## RE24635p (CT22515) in Drosophila melanogaster

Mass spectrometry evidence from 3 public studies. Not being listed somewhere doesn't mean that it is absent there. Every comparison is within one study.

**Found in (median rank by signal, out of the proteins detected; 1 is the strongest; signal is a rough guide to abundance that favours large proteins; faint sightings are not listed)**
* larva [no. 26 of 5100 (2 studies, 4 to 49)]
* prepupa [no. 49 of 6900 (1 study)]

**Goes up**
* fat body of third instar Drosophila melanogaster larvae | POLγ exonuclease-deficient mtDNA mutator vs tamas wild-type control | 10-fold (n=4)
* indirect flight muscles of adult Drosophila melanogaster | salm knockdown vs wild type | 2-fold (n=2)